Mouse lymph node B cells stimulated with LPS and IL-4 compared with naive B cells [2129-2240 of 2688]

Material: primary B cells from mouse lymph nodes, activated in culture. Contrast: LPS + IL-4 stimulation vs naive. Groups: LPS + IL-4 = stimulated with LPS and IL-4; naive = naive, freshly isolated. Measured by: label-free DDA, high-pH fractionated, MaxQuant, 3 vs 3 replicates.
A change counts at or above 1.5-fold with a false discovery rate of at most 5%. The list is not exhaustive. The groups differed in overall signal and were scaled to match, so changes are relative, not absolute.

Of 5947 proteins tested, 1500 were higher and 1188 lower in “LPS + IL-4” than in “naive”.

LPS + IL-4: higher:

| gene | fold | q |
| --- | --- | --- |
| Stam2 | 2.1-fold | 0.03 |
| Eif3f | 2.1-fold | 0.0001 |
| Mrpl38 | 2.1-fold | 0.007 |
| Rps5 | 2.1-fold | 0.001 |
| Ehmt2 | 2.1-fold | 0.02 |
| Rbms1 | 2.1-fold | 0.01 |
| Ube2e1 | 2.1-fold | 0.01 |
| Irf4 | 2.1-fold | 0.003 |
| Syvn1 | 2.1-fold | 0.02 |
| Hsp90b1 | 2.1-fold | 3e-05 |
| Kpna4 | 2.1-fold | 0.0006 |
| Nfkb2 | 2.1-fold | 0.0001 |
| Rps3a | 2.1-fold | 2e-05 |
| Rps12 | 2.1-fold | 9e-05 |
| Thg1l | 2.1-fold | 0.04 |
| Setd6 | 2.1-fold | 0.02 |
| Tex10 | 2.1-fold | 0.003 |
| Psmc4 | 2.1-fold | 6e-05 |
| Hgh1 | 2.1-fold | 0.05 |
| Bcl11a | 2.1-fold | 0.002 |
| Pabpc1 | 2.1-fold | 0.0003 |
| Sdcbp | 2.1-fold | 0.01 |
| Tnpo2 | 2.1-fold | 0.005 |
| Ecsit | 2.1-fold | 0.03 |
| Mphosph6 | 2.1-fold | 0.03 |
| Rpl28 | 2.1-fold | 0.0002 |
| Nap1l1 | 2.1-fold | 0.0007 |
| Pkn2 | 2.1-fold | 0.02 |
| Ivns1abp | 2-fold | 0.02 |
| Hdac6 | 2-fold | 0.03 |
| Ubxn1 | 2-fold | 0.004 |
| Bcs1l | 2-fold | 0.02 |
| Hspa5 | 2-fold | 4e-05 |
| Trmt1 | 2-fold | 0.003 |
| Rpl7a | 2-fold | 0.0003 |
| Prpf18 | 2-fold | 0.04 |
| Yars1 | 2-fold | 0.0006 |
| Rpl34 | 2-fold | 5e-05 |
| Paics | 2-fold | 0.0008 |
| Rps27 | 2-fold | 0.001 |
| Lrrc40 | 2-fold | 0.03 |
| Eef1d | 2-fold | 6e-05 |
| Spg21 | 2-fold | 0.01 |
| Rps24 | 2-fold | 0.0002 |
| Rps28 | 2-fold | 4e-05 |
| Flcn | 2-fold | 0.04 |
| Ahsa1 | 2-fold | 0.0001 |
| Ccdc174 | 2-fold | 0.04 |
| Rpf1 | 2-fold | 0.004 |
| Las1l | 2-fold | 0.001 |
| Mrpl46 | 2-fold | 0.01 |
| Tbl2 | 2-fold | 0.01 |
| Rasal1 | 2-fold | 0.04 |
| Rbm38/Rbm24 | 2-fold | 0.01 |
| Ola1 | 2-fold | 0.0004 |
| Hspa14 | 2-fold | 0.001 |

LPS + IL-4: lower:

| symbol | fold | q |
| --- | --- | --- |
| Lpcat1 | 1.7-fold | 0.02 |
| Tpd52 | 1.7-fold | 0.001 |
| Adh5 | 1.7-fold | 0.0006 |
| Ppp2r5a | 1.7-fold | 0.006 |
| Jade2 | 1.7-fold | 0.03 |
| Stag2 | 1.7-fold | 0.002 |
| Idh2 | 1.7-fold | 0.02 |
| Uqcrq | 1.7-fold | 0.009 |
| Snx12 | 1.7-fold | 0.01 |
| Ehd4 | 1.7-fold | 0.007 |
| Pspc1 | 1.7-fold | 0.003 |
| Vps13c | 1.7-fold | 0.02 |
| Rhoa/Rhoc | 1.7-fold | 0.0001 |
| Nsf | 1.7-fold | 0.0005 |
| Hsd17b8 | 1.7-fold | 0.009 |
| Hmgcl | 1.7-fold | 0.005 |
| Eea1 | 1.7-fold | 0.004 |
| Psip1 | 1.7-fold | 0.004 |
| Hip1r | 1.7-fold | 0.0005 |
| Ppia | 1.7-fold | 0.0005 |
| Dctn1 | 1.7-fold | 0.0005 |
| Nans | 1.7-fold | 0.0004 |
| Ncor2 | 1.7-fold | 0.05 |
| Tmx3 | 1.7-fold | 0.003 |
| Ndufa4 | 1.7-fold | 0.01 |
| Yju2 | 1.7-fold | 0.04 |
| Cast | 1.7-fold | 0.001 |
| Tsnax | 1.6-fold | 0.001 |
| Sap18 | 1.6-fold | 0.008 |
| Msra | 1.6-fold | 0.008 |
| Arpc2 | 1.6-fold | 0.0002 |
| Arfip1 | 1.6-fold | 0.008 |
| Ankrd13a | 1.6-fold | 0.005 |
| Kdsr | 1.6-fold | 0.02 |
| Q8VE95 | 1.6-fold | 0.05 |
| Brd2 | 1.6-fold | 0.006 |
| Dlat | 1.6-fold | 0.02 |
| Ewsr1 | 1.6-fold | 0.0006 |
| Bud31 | 1.6-fold | 0.04 |
| Becn1 | 1.6-fold | 0.01 |
| Herc4 | 1.6-fold | 0.003 |
| Evi2b | 1.6-fold | 0.04 |
| Rbmxl1 | 1.6-fold | 0.002 |
| Gpkow | 1.6-fold | 0.04 |
| Carmil2 | 1.6-fold | 0.01 |
| Dazap1 | 1.6-fold | 0.005 |
| Taok3 | 1.6-fold | 0.03 |
| Ppp1r21 | 1.6-fold | 0.007 |
| Pdk1 | 1.6-fold | 0.03 |
| Vapb | 1.6-fold | 0.006 |
| Mob4 | 1.6-fold | 0.03 |
| Mndal | 1.6-fold | 0.001 |
| Isg20l2 | 1.6-fold | 0.003 |
| Plcg2 | 1.6-fold | 0.0002 |
| Slc44a2 | 1.6-fold | 0.004 |
| Rbm12 | 1.6-fold | 0.02 |